## ANKRD20A1 (Ankyrin repeat domain-containing protein 20A1) in Homo sapiens

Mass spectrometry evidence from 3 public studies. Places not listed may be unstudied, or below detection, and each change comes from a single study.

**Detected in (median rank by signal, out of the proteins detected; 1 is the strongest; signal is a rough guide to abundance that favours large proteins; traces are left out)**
- hCMEC/D3 cells [no. 1900 of 3200 (1 study)]

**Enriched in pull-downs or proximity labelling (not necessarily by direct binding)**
- VPS72 antibody IP vs GFP antibody IP, in native mononucleosome chromatin immunoprecipitates from human HEK293T cells: quantified only in VPS72 IP (n=2)

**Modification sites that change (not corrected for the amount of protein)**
- S689 phosphorylation (Q5TYW2): 10% serum (10 min) vs untreated, in human HaCaT cells: 2.6x higher (n=4)